**CUL5 (Cullin 5) in Sus scrofa [A0A5G2R2M6]**

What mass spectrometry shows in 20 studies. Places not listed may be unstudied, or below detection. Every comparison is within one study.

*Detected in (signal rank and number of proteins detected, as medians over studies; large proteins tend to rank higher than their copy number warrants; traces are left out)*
- left atrium; #820 of 5200 (1 study)
- liver; #870 of 5600 (1 study)
- skeletal muscle; #650 of 3000 (1 study)
- right atrium; #940 of 5200 (1 study)
- pituitary gland; #1000 of 6400 (1 study)
- right ventricle; #970 of 5000 (1 study)
- left ventricle; #1000 of 5000 (1 study)
- caudate nucleus; #1100 of 5100 (1 study)
- longissimus dorsi muscle; #1300 of 5100 (1 study)
- cerebral cortex; #1300 of 4600 (1 study)
- heart left ventricle; #1300 of 3500 (1 study)
- anterior pituitary cells; #2000 of 6400 (1 study)
- pancreatic ductal organoids; #2400 of 8300 (1 study)
- endometrium; #1900 of 5100 (1 study)
- fermented sausage (Sus scrofa with Lactococcus lactis); #1300 of 1900 (1 study)
- IPEC-J2 cells (Sus scrofa with Salmonella enterica); #1400 of 2100 (1 study)
- lung; #2500 of 6100 (1 study)
- pancreas; #2700 of 6500 (2 studies, 2300 to 3000)
- kidney; #1900 of 3300 (1 study)
- lung; #2400 of 4600 (1 study)
- lung lower lobe; #2000 of 3200 (1 study)
- distal colon; #2100 of 3200 (1 study)
- duodenum; #2400 of 3500 (1 study)
- granulosa cells; #2900 of 4300 (1 study)

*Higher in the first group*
- 6 months vs 0 months old, large-body Lijiang pigs — longissimus dorsi muscle of large-body Lijiang pigs — 2.1-fold (n=3)
- 6 months vs 0 months old, small-body Lijiang pigs — longissimus dorsi muscle of small-body Lijiang pigs — 1.9-fold (n=3)

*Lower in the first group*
- Duchenne muscular dystrophy model (DMD exon 52 deletion) vs wild type — skeletal muscle (tibialis cranialis) of 3.5-month-old pigs — 1.6-fold (n=3)